RAB2B RAB2B, member RAS onco family, Bos taurus [E1BC58]

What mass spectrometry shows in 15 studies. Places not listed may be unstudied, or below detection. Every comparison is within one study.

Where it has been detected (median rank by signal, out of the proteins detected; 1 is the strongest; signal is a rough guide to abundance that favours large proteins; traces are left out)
- sperm; #47 of 1700 (3 studies, 31 to 170)
- anterior pituitary; #370 of 3800 (1 study)
- testis; #1100 of 4400 (1 study)
- 4-6 cell embryo; #810 of 1600 (1 study)
- 8-12 cell embryo; #820 of 1600 (1 study)
- cerebral cortex; #860 of 1200 (1 study)
- blastocyst; #1300 of 2300 (1 study)
- embryo; #1200 of 1700 (1 study)
- cumulus cells; #1400 of 2100 (1 study)
- arcuate nucleus; #2500 of 4300 (1 study)
- kidney; #2800 of 5200 (1 study)
- myoblasts; #2800 of 4800 (1 study)

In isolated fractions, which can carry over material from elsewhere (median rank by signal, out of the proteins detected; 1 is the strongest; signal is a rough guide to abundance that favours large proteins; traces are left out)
- seminal plasma, extracellular vesicles; #74 of 1800 (1 study)
- rod outer segments, membranes; #400 of 2900 (1 study)

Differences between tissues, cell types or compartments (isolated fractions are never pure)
- insoluble fraction of lens cortex fiber cells from bovine lenses; outer cortex region 2 vs inner cortex: 1.6-fold higher (n=4)